Title: Uncharacterized protein (SNRPB2), Gallus gallus

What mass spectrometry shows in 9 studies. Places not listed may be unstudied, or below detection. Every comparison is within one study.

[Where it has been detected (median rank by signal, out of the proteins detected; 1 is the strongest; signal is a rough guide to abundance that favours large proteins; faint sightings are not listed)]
chondrogenic micromass culture  #350 of 5900 (1 study)
midbrain  #720 of 5800 (1 study)
bursa of Fabricius (Gallus gallus with Reticuloendotheliosis virus)  #730 of 5600 (1 study)
DT40 cells  #760 of 5100 (2 studies, 720 to 800)
liver  #960 of 5300 (1 study)
embryonic fibroblasts  #1300 of 2300 (1 study)
brain  #2200 of 6300 (1 study)

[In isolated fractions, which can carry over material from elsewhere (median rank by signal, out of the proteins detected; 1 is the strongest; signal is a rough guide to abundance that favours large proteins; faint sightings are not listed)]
DT40 cells, chromatin  #830 of 4200 (1 study)

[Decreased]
chondrogenic micromass cultures from chicken embryonic limb bud chondroprogenitor cells; day 15 vs day 1 of chondrogenic culture: 2.3× (n=3)
chondrogenic micromass cultures from chicken embryonic limb bud chondroprogenitor cells; day 6 vs day 1 of chondrogenic culture: 1.6× (n=3)

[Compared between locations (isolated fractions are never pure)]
Gallus gallus embryo cells; migrasomes (collagen) vs cell body: 2.9× lower (n=3)
Gallus gallus embryo cells; migrasomes (trypsin) vs cell body: 2.9× lower (n=2)